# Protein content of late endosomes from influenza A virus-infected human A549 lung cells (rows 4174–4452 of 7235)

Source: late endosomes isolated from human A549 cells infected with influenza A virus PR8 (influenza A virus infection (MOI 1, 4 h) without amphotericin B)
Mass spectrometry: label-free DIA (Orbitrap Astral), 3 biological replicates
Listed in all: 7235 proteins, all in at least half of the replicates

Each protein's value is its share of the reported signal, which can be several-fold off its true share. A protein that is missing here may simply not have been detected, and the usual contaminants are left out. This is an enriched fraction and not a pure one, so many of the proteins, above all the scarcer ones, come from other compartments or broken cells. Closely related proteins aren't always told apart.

Clathrin heavy chain 2 (CLTCL1) [P53675] [13 ppm]
Calcium uniporter protein, mitochondrial (MCU) [Q8NE86] [13 ppm]
Kinesin-like protein KIF15 (KIF15) [Q9NS87] [13 ppm]
Trafficking protein particle complex subunit 2 (TRAPPC2/TRAPPC2B) [P0DI81] [13 ppm]
CXADR-like membrane protein (CLMP) [Q9H6B4] [13 ppm]
Activin receptor type-1B (ACVR1B) [P36896] [13 ppm]
Glioma pathogenesis-related protein 1 (GLIPR1) [P48060] [13 ppm]
VPS9 domain-containing protein 1 (VPS9D1) [Q9Y2B5] [13 ppm]
Large ribosomal subunit protein mL46 (MRPL46) [Q9H2W6] [13 ppm]
Protein CLEC16A (CLEC16A) [Q2KHT3] [13 ppm]
SWI/SNF-related matrix-associated actin-dependent regulator of chromatin subfamily A member 2 (SMARCA2) [P51531] [13 ppm]
3'-5' RNA helicase YTHDC2 (YTHDC2) [Q9H6S0] [13 ppm]
Ribosomal RNA processing protein 1 homolog B (RRP1B) [Q14684] [13 ppm]
26S proteasome non-ATPase regulatory subunit 10 (PSMD10) [O75832] [13 ppm]
Probable C-mannosyltransferase DPY19L4 (DPY19L4) [Q7Z388] [13 ppm]
H/ACA ribonucleoprotein complex subunit DKC1 (DKC1) [O60832] [13 ppm]
Tripartite motif-containing protein 29 (TRIM29) [Q14134] [13 ppm]
Protein sprouty homolog 2 (SPRY2) [O43597] [13 ppm]
NHS-like protein 3 (NHSL3) [Q9P206] [13 ppm]
Alpha-1B-glycoprotein (A1BG) [P04217] [13 ppm]
Apoptosis-resistant E3 ubiquitin protein ligase 1 (AREL1) [O15033] [13 ppm]
Carnosine N-methyltransferase (CARNMT1) [Q8N4J0] [13 ppm]
Large ribosomal subunit protein mL53 (MRPL53) [Q96EL3] [13 ppm]
Aldehyde dehydrogenase family 16 member A1 (ALDH16A1) [Q8IZ83] [13 ppm]
DIS3-like exonuclease 2 (DIS3L2) [Q8IYB7] [13 ppm]
Trafficking protein particle complex subunit 8 (TRAPPC8) [Q9Y2L5] [13 ppm]
5'-AMP-activated protein kinase catalytic subunit alpha-2 (PRKAA2) [P54646] [13 ppm]
MAP7 domain-containing protein 1 (MAP7D1) [Q3KQU3] [13 ppm]
Hyaluronan synthase 2 (HAS2) [Q92819] [13 ppm]
Inward rectifier potassium channel 2 (KCNJ2) [P63252] [13 ppm]
Calcium-independent phospholipase A2-gamma (PNPLA8) [Q9NP80] [13 ppm, found in 2 of 3]
Laminin subunit beta-2 (LAMB2) [P55268] [12 ppm]
KH domain-containing RNA-binding protein QKI (QKI) [Q96PU8] [12 ppm]
Protein CASP (CUX1) [Q13948] [12 ppm]
Probable helicase with zinc finger domain (HELZ) [P42694] [12 ppm]
Guanine nucleotide-binding protein subunit alpha-12 (GNA12) [Q03113] [12 ppm]
Ubiquinol-cytochrome c reductase complex assembly factor 1 (UQCC1) [Q9NVA1] [12 ppm]
Peroxisomal acyl-coenzyme A oxidase 1 (ACOX1) [Q15067] [12 ppm]
Small ribosomal subunit protein mS39 (PTCD3) [Q96EY7] [12 ppm]
Cell adhesion molecule 4 (CADM4) [Q8NFZ8] [12 ppm]
Transducin beta-like protein 3 (TBL3) [Q12788] [12 ppm]
Cytoplasmic 60S subunit biogenesis factor ZNF622 (ZNF622) [Q969S3] [12 ppm]
Protein FAN (NSMAF) [Q92636] [12 ppm]
Girdin (CCDC88A) [Q3V6T2] [12 ppm]
AT-rich interactive domain-containing protein 4A (ARID4A) [P29374] [12 ppm]
Protein S100-A3 (S100A3) [P33764] [12 ppm]
Intraflagellar transport protein 122 homolog (IFT122) [Q9HBG6] [12 ppm]
Protein HEXIM1 (HEXIM1) [O94992] [12 ppm]
Y+L amino acid transporter 2 (SLC7A6) [Q92536] [12 ppm]
Claudin-1 (CLDN1) [O95832] [12 ppm]
Protein furry homolog-like (FRYL) [O94915] [12 ppm]
Mitochondrial potassium channel (CCDC51) [Q96ER9] [12 ppm]
Palmitoyltransferase ZDHHC8 (ZDHHC8) [Q9ULC8] [12 ppm]
GRB10-interacting GYF protein 2 (GIGYF2) [Q6Y7W6] [12 ppm]
Melanoma-associated antigen D1 (MAGED1) [Q9Y5V3] [12 ppm]
Transmembrane protein 70, mitochondrial (TMEM70) [Q9BUB7] [12 ppm]
Alpha-1,3-mannosyl-glycoprotein 4-beta-N-acetylglucosaminyltransferase B (MGAT4B) [Q9UQ53] [12 ppm]
Leucine-rich repeat-containing protein 40 (LRRC40) [Q9H9A6] [12 ppm]
Polyglutamine-binding protein 1 (PQBP1) [O60828] [12 ppm]
Serine/threonine-protein kinase TAO3 (TAOK3) [Q9H2K8] [12 ppm]
Nucleolar protein 10 (NOL10) [Q9BSC4] [12 ppm]
RNA-binding protein 15 (RBM15) [Q96T37] [12 ppm]
18S rRNA aminocarboxypropyltransferase (TSR3) [Q9UJK0] [12 ppm]
Annexin A8-like protein 1 (ANXA8L1) [Q5VT79] [12 ppm]
Biglycan (BGN) [P21810] [12 ppm]
Ras GTPase-activating-like protein IQGAP2 (IQGAP2) [Q13576] [12 ppm]
Vacuolar protein-sorting-associated protein 36 (VPS36) [Q86VN1] [12 ppm]
HAUS augmin-like complex subunit 2 (HAUS2) [Q9NVX0] [12 ppm]
Innate immunity activator protein (INAVA) [Q3KP66] [12 ppm]
Spliceosome associated factor 3, U4/U6 recycling protein (SART3) [Q15020] [12 ppm]
Integrator complex assembly factor BRAT1 (BRAT1) [Q6PJG6] [12 ppm]
Ethanolaminephosphotransferase 1 (SELENOI) [Q9C0D9] [12 ppm]
Receptor-interacting serine/threonine-protein kinase 2 (RIPK2) [O43353] [12 ppm]
Large ribosomal subunit protein uL15m (MRPL15) [Q9P015] [12 ppm]
Beta-arrestin-2 (ARRB2) [P32121] [12 ppm]
Uridine-cytidine kinase-like 1 (UCKL1) [Q9NWZ5] [12 ppm]
ATP-binding cassette sub-family G member 1 (ABCG1) [P45844] [12 ppm]
Pyruvate kinase PKLR (PKLR) [P30613] [12 ppm]
N-alpha-acetyltransferase 10 (NAA10) [P41227] [12 ppm]
cAMP-dependent protein kinase type II-beta regulatory subunit (PRKAR2B) [P31323] [12 ppm]
Exosome complex exonuclease RRP44 (DIS3) [Q9Y2L1] [12 ppm]
Phosphatidylinositol N-acetylglucosaminyltransferase subunit A (PIGA) [P37287] [12 ppm]
Cyclic GMP-AMP synthase (CGAS) [Q8N884] [12 ppm]
Putative pre-mRNA-splicing factor ATP-dependent RNA helicase DHX32 (DHX32) [Q7L7V1] [12 ppm]
Ribitol-5-phosphate transferase FKTN (FKTN) [O75072] [12 ppm]
Phosphatidylinositide phosphatase SAC2 (INPP5F) [Q9Y2H2] [12 ppm]
Phosducin-like protein (PDCL) [Q13371] [12 ppm]
Ubiquitin domain-containing protein UBFD1 (UBFD1) [O14562] [12 ppm]
Transmembrane ascorbate-dependent reductase CYB561 (CYB561) [P49447] [12 ppm]
CCR4-NOT transcription complex subunit 10 (CNOT10) [Q9H9A5] [12 ppm]
DBH-like monooxygenase protein 1 (MOXD1) [Q6UVY6] [12 ppm]
Polyribonucleotide 5'-hydroxyl-kinase Clp1 (CLP1) [Q92989] [12 ppm]
Arfaptin-1 (ARFIP1) [P53367] [12 ppm]
TELO2-interacting protein 2 (TTI2) [Q6NXR4] [12 ppm]
Large ribosomal subunit protein bL19m (MRPL19) [P49406] [12 ppm]
MICOS complex subunit MIC26 (APOO) [Q9BUR5] [12 ppm]
C4b-binding protein alpha chain (C4BPA) [P04003] [12 ppm]
Ankyrin repeat and IBR domain-containing protein 1 (ANKIB1) [Q9P2G1] [12 ppm]
Selenocysteine-specific elongation factor (EEFSEC) [P57772] [12 ppm]
Pescadillo homolog (PES1) [O00541] [12 ppm]
Alkaline phosphatase, placental type (ALPP) [P05187] [12 ppm]
BLOC-2 complex member HPS5 (HPS5) [Q9UPZ3] [12 ppm]
tRNA methyltransferase 10 homolog C (TRMT10C) [Q7L0Y3] [12 ppm]
Trafficking protein particle complex subunit 1 (TRAPPC1) [Q9Y5R8] [12 ppm]
Liprin-beta-2 (PPFIBP2) [Q8ND30] [12 ppm]
Importin-11 (IPO11) [Q9UI26] [12 ppm]
Protein C-mannosyl-transferase DPY19L3 (DPY19L3) [Q6ZPD9] [12 ppm]
Sodium/hydrogen exchanger 2 (SLC9A2) [Q9UBY0] [12 ppm]
CYR61 protein (CYR61) [Q9UID7] [12 ppm]
Periplakin (PPL) [O60437] [12 ppm]
GPI ethanolamine phosphate transferase 1 (PIGN) [O95427] [12 ppm]
3-mercaptopyruvate sulfurtransferase (MPST) [P25325] [12 ppm]
DNA-directed RNA polymerase I subunit RPA1 (POLR1A) [O95602] [12 ppm]
Coiled-coil domain-containing protein 9 (CCDC9) [Q9Y3X0] [12 ppm]
NADH dehydrogenase [ubiquinone] iron-sulfur protein 5 (NDUFS5) [O43920] [12 ppm]
Histone acetyltransferase type B catalytic subunit (HAT1) [O14929] [12 ppm]
Kinesin-like protein KIF3A (KIF3A) [Q9Y496] [12 ppm]
Unconventional myosin-IXb (MYO9B) [Q13459] [12 ppm]
Activating signal cointegrator 1 complex subunit 2 (ASCC2) [Q9H1I8] [12 ppm]
Myeloperoxidase (MPO) [P05164] [12 ppm]
Voltage-gated potassium channel subunit beta-2 (KCNAB2) [Q13303] [12 ppm]
AP-4 complex accessory subunit RUSC1 (RUSC1) [Q9BVN2] [12 ppm]
Serine beta-lactamase-like protein LACTB, mitochondrial (LACTB) [P83111] [12 ppm]
Cerebral cavernous malformations 2 protein (CCM2) [Q9BSQ5] [12 ppm]
Scaffold attachment factor B2 (SAFB2) [Q14151] [12 ppm]
Sentrin-specific protease 3 (SENP3) [Q9H4L4] [12 ppm]
Zyxin (ZYX) [Q15942] [12 ppm]
Cell adhesion molecule CEACAM1 (CEACAM1) [P13688] [12 ppm]
Aflatoxin B1 aldehyde reductase member 2 (AKR7A2) [O43488] [12 ppm]
Pleckstrin homology domain-containing family A member 1 (PLEKHA1) [Q9HB21] [12 ppm]
Putative RNA-binding protein Luc7-like 2 (LUC7L2) [Q9Y383] [12 ppm]
Echinoderm microtubule-associated protein-like 1 (EML1) [O00423] [12 ppm]
Cyclic AMP-dependent transcription factor ATF-6 beta (ATF6B) [Q99941] [12 ppm]
Superkiller complex protein 8 (SKIC8) [Q9GZS3] [12 ppm]
DNA-directed RNA polymerase II subunit RPB3 (POLR2C) [P19387] [12 ppm]
DNA primase large subunit (PRIM2) [P49643] [12 ppm]
Nuclear respiratory factor 1 (NRF1) [Q16656] [12 ppm]
Large ribosomal subunit protein uL2m (MRPL2) [Q5T653] [12 ppm]
Transmembrane protein 169 (TMEM169) [Q96HH4] [12 ppm]
Protein phosphatase 1 regulatory subunit 12B (PPP1R12B) [O60237] [12 ppm]
Disintegrin and metalloproteinase domain-containing protein 15 (ADAM15) [Q13444] [12 ppm]
CCR4-NOT transcription complex subunit 3 (CNOT3) [O75175] [12 ppm]
Cytochrome b-c1 complex subunit 1, mitochondrial (UQCRC1) [P31930] [12 ppm]
U4/U6 small nuclear ribonucleoprotein Prp3 (PRPF3) [O43395] [12 ppm]
Chromosome alignment-maintaining phosphoprotein 1 (CHAMP1) [Q96JM3] [12 ppm]
GRIP and coiled-coil domain-containing protein 2 (GCC2) [Q8IWJ2] [12 ppm]
A-kinase anchor protein 1, mitochondrial (AKAP1) [Q92667] [12 ppm]
Protein FAM219A (FAM219A) [Q8IW50] [12 ppm]
E3 ubiquitin-protein ligase UBR2 (UBR2) [Q8IWV8] [12 ppm]
Thioredoxin domain-containing protein 9 (TXNDC9) [O14530] [12 ppm]
Elongator complex protein 2 (ELP2) [Q6IA86] [12 ppm]
DNA-directed RNA polymerase II subunit RPB2 (POLR2B) [P30876] [12 ppm]
SWI/SNF-related matrix-associated actin-dependent regulator of chromatin subfamily D member 2 (SMARCD2) [Q92925] [12 ppm]
Methylglutaconyl-CoA hydratase, mitochondrial (AUH) [Q13825] [12 ppm]
SH3 and multiple ankyrin repeat domains protein 2 (SHANK2) [Q9UPX8] [12 ppm]
Nuclear factor 1 C-type (NFIC) [P08651] [12 ppm]
Rho guanine nucleotide exchange factor 16 (ARHGEF16) [Q5VV41] [12 ppm]
Protein transport protein Sec61 subunit alpha isoform 2 (SEC61A2) [Q9H9S3] [12 ppm]
Exosome complex component RRP46 (EXOSC5) [Q9NQT4] [12 ppm]
Nucleolar complex protein 4 homolog (NOC4L) [Q9BVI4] [12 ppm]
JmjC domain-containing protein 8 (JMJD8) [Q96S16] [12 ppm]
Protein kinase C iota type (PRKCI) [P41743] [12 ppm]
RNA-binding protein 47 (RBM47) [A0AV96] [12 ppm]
Low density lipoprotein receptor adapter protein 1 (LDLRAP1) [Q5SW96] [12 ppm]
Nucleolar complex protein 2 homolog (NOC2L) [Q9Y3T9] [12 ppm]
Poly(A) polymerase alpha (PAPOLA) [P51003] [12 ppm]
Epsin-2 (EPN2) [O95208] [12 ppm]
Ubiquitin-protein ligase E3C (UBE3C) [Q15386] [12 ppm]
Kynurenine--oxoglutarate transaminase 3 (KYAT3) [Q6YP21] [12 ppm]
(Lyso)-N-acylphosphatidylethanolamine lipase (ABHD4) [Q8TB40] [12 ppm]
DNA topoisomerase 3-beta-1 (TOP3B) [O95985] [12 ppm]
Sorting nexin-13 (SNX13) [Q9Y5W8] [12 ppm]
ATP-dependent RNA helicase DHX30 (DHX30) [Q7L2E3] [12 ppm]
Equilibrative nucleoside transporter 4 (SLC29A4) [Q7RTT9] [12 ppm]
Protein phosphatase Slingshot homolog 3 (SSH3) [Q8TE77] [12 ppm]
2-oxoisovalerate dehydrogenase subunit alpha, mitochondrial (BCKDHA) [P12694] [12 ppm]
Tenascin (TNC) [P24821] [12 ppm]
Ubiquitin-protein ligase E3A (UBE3A) [Q05086] [12 ppm]
Glycolipid transfer protein (GLTP) [Q9NZD2] [12 ppm]
Charged multivesicular body protein 4c (CHMP4C) [Q96CF2] [12 ppm]
Calmodulin-regulated spectrin-associated protein 3 (CAMSAP3) [Q9P1Y5] [12 ppm, found in 2 of 3]
Ubiquitin carboxyl-terminal hydrolase 47 (USP47) [Q96K76] [12 ppm]
Ubiquitin carboxyl-terminal hydrolase 25 (USP25) [Q9UHP3] [12 ppm]
Protein Churchill (CHURC1) [Q8WUH1] [12 ppm]
cDNA FLJ31479 fis, clone NT2NE2001634, moderately similar to NADH-UBIQUINONE OXIDOREDUCTASE 9 KD SUBUNIT (Q96DP0) [12 ppm]
NEDD4-like E3 ubiquitin-protein ligase WWP2 (WWP2) [O00308] [12 ppm]
Synemin (SYNM) [O15061] [12 ppm]
Butyrophilin subfamily 3 member A1 (BTN3A1) [O00481] [12 ppm]
Lethal(2) giant larvae protein homolog 1 (LLGL1) [Q15334] [12 ppm]
ATP-dependent DNA/RNA helicase DHX36 (DHX36) [Q9H2U1] [12 ppm]
Cellular retinoic acid-binding protein 2 (CRABP2) [P29373] [12 ppm]
Inositol-trisphosphate 3-kinase C (ITPKC) [Q96DU7] [12 ppm]
Double-stranded RNA-binding protein Staufen homolog 2 (STAU2) [Q9NUL3] [12 ppm]
Transportin-3 (TNPO3) [Q9Y5L0] [12 ppm]
Chondroitin sulfate synthase 1 (CHSY1) [Q86X52] [12 ppm]
Presequence protease, mitochondrial (PITRM1) [Q5JRX3] [12 ppm]
Poly(A)-specific ribonuclease PARN (PARN) [O95453] [12 ppm]
Signal-induced proliferation-associated 1-like protein 1 (SIPA1L1) [O43166] [12 ppm]
Ribosyldihydronicotinamide dehydrogenase [quinone] (NQO2) [P16083] [12 ppm]
Guanine nucleotide exchange factor VAV2 (VAV2) [P52735] [12 ppm]
Prolyl 3-hydroxylase 2 (P3H2) [Q8IVL5] [11 ppm]
Rho GTPase-activating protein 18 (ARHGAP18) [Q8N392] [11 ppm]
Major facilitator superfamily domain-containing protein 3 (MFSD3) [Q96ES6] [11 ppm]
P3 protein (SLC10A3) [P09131] [11 ppm]
Peptidyl-prolyl cis-trans isomerase E (PPIE) [Q9UNP9] [11 ppm]
Vacuolar protein sorting-associated protein 26C (VPS26C) [O14972] [11 ppm]
Protein zyg-11 homolog B (ZYG11B) [Q9C0D3] [11 ppm]
NudC domain-containing protein 3 (NUDCD3) [Q8IVD9] [11 ppm]
Scavenger receptor class A member 3 (SCARA3) [Q6AZY7] [11 ppm]
A-kinase anchor protein 5 (AKAP5) [P24588] [11 ppm]
Exosome complex component 10 (EXOSC10) [Q01780] [11 ppm]
HEAT repeat-containing protein 6 (HEATR6) [Q6AI08] [11 ppm]
ADP-ribosylation factor-binding protein GGA1 (GGA1) [Q9UJY5] [11 ppm]
Serine/threonine-protein kinase TAO2 (TAOK2) [Q9UL54] [11 ppm]
Condensin complex subunit 3 (NCAPG) [Q9BPX3] [11 ppm]
Troponin T, slow skeletal muscle (TNNT1) [P13805] [11 ppm]
NCK-interacting protein with SH3 domain (NCKIPSD) [Q9NZQ3] [11 ppm]
Protein unc-119 homolog B (UNC119B) [A6NIH7] [11 ppm]
CDGSH iron-sulfur domain-containing protein 1 (CISD1) [Q9NZ45] [11 ppm]
Band 4.1-like protein 4A (EPB41L4A) [Q9HCS5] [11 ppm]
Protocadherin-7 (PCDH7) [O60245] [11 ppm]
Sprouty-related, EVH1 domain-containing protein 1 (SPRED1) [Q7Z699] [11 ppm]
Ribosomal protein S6 kinase alpha-1 (RPS6KA1) [Q15418] [11 ppm]
Ras association domain-containing protein 2 (RASSF2) [P50749] [11 ppm]
Methylmalonate-semialdehyde/malonate-semialdehyde dehydrogenase [acylating], mitochondrial (ALDH6A1) [Q02252] [11 ppm]
Histone-lysine N-methyltransferase 2A (KMT2A) [Q03164] [11 ppm]
ATPase MORC2 (MORC2) [Q9Y6X9] [11 ppm]
Transmembrane protein 222 (TMEM222) [Q9H0R3] [11 ppm]
Sterol regulatory element-binding protein cleavage-activating protein (SCAP) [Q12770] [11 ppm]
Receptor-interacting serine/threonine-protein kinase 1 (RIPK1) [Q13546] [11 ppm]
p21-activated protein kinase-interacting protein 1 (PAK1IP1) [Q9NWT1] [11 ppm]
Paralemmin-3 (PALM3) [A6NDB9] [11 ppm]
Acyl-coenzyme A thioesterase 8 (ACOT8) [O14734] [11 ppm]
WD repeat-containing protein 74 (WDR74) [Q6RFH5] [11 ppm]
Large ribosomal subunit protein mL39 (MRPL39) [Q9NYK5] [11 ppm]
Protein-arginine deiminase type-3 (PADI3) [Q9ULW8] [11 ppm]
F-box only protein 6 (FBXO6) [Q9NRD1] [11 ppm]
Protein S100-A16 (S100A16) [Q96FQ6] [11 ppm]
Origin recognition complex subunit 2 (ORC2) [Q13416] [11 ppm]
Protocadherin alpha-4 (PCDHA4) [Q9UN74] [11 ppm]
Exostosin-1 (EXT1) [Q16394] [11 ppm]
Transmembrane protein 126A (TMEM126A) [Q9H061] [11 ppm]
Alpha-1-acid glycoprotein 2 (ORM2) [P19652] [11 ppm]
Programmed cell death protein 2-like (PDCD2L) [Q9BRP1] [11 ppm]
Seizure 6-like protein 2 (SEZ6L2) [Q6UXD5] [11 ppm]
Calcium homeostasis modulator protein 5 (CALHM5) [Q8N5C1] [11 ppm]
Leucine-rich repeat-containing protein 15 (LRRC15) [Q8TF66] [11 ppm]
Transmembrane protein 184A (TMEM184A) [Q6ZMB5] [11 ppm]
Exosome complex component RRP42 (EXOSC7) [Q15024] [11 ppm]
HLA class II histocompatibility antigen, DM beta chain (HLA-DMB) [P28068] [11 ppm]
Myelin expression factor 2 (MYEF2) [Q9P2K5] [11 ppm]
Reticulocalbin-2 (RCN2) [Q14257] [11 ppm]
Cleavage stimulation factor subunit 3 (CSTF3) [Q12996] [11 ppm]
Pituitary tumor-transforming gene 1 protein-interacting protein (PTTG1IP) [P53801] [11 ppm]
Inositol polyphosphate 5-phosphatase K (INPP5K) [Q9BT40] [11 ppm]
Biogenesis of lysosome-related organelles complex 1 subunit 5 (BLOC1S5) [Q8TDH9] [11 ppm, found in 2 of 3]
Zinc finger CCCH domain-containing protein 7B (ZC3H7B) [Q9UGR2] [11 ppm]
Beta-soluble NSF attachment protein (NAPB) [Q9H115] [11 ppm]
E3 ubiquitin-protein ligase RNF5 (RNF5) [Q99942] [11 ppm]
Thymidine kinase, cytosolic (TK1) [P04183] [11 ppm]
Peroxisomal targeting signal 1 receptor (PEX5) [P50542] [11 ppm]
Retinoblastoma-binding protein 5 (RBBP5) [Q15291] [11 ppm]
Ceramide synthase 2 (CERS2) [Q96G23] [11 ppm]
SH3 and PX domain-containing protein 2A (SH3PXD2A) [Q5TCZ1] [11 ppm]
Protein PAT1 homolog 1 (PATL1) [Q86TB9] [11 ppm]
Beta-1,4-galactosyltransferase 3 (B4GALT3) [O60512] [11 ppm]
Trafficking protein particle complex subunit 12 (TRAPPC12) [Q8WVT3] [11 ppm]
Probable cysteine--tRNA ligase, mitochondrial (CARS2) [Q9HA77] [11 ppm]
Sodium-dependent neutral amino acid transporter SLC6A17 (SLC6A17) [Q9H1V8] [11 ppm]
COMM domain-containing protein 7 (COMMD7) [Q86VX2] [11 ppm]
HAUS augmin-like complex subunit 6 (HAUS6) [Q7Z4H7] [11 ppm]
Peroxisomal leader peptide-processing protease (TYSND1) [Q2T9J0] [11 ppm]
N-alpha-acetyltransferase 25, NatB auxiliary subunit (NAA25) [Q14CX7] [11 ppm]
Nidogen-2 (NID2) [Q14112] [11 ppm]
Barrier-to-autointegration factor (BANF1) [O75531] [11 ppm]
Deoxynucleotidyltransferase terminal-interacting protein 2 (DNTTIP2) [Q5QJE6] [11 ppm]
GPN-loop GTPase 3 (GPN3) [Q9UHW5] [11 ppm]
IGH c1337_heavy_IGHV3-11_IGHD4-23_IGHJ4 (A0A7S5EVT8) [11 ppm]
Dihydropyrimidinase-related protein 4 (DPYSL4) [O14531] [11 ppm]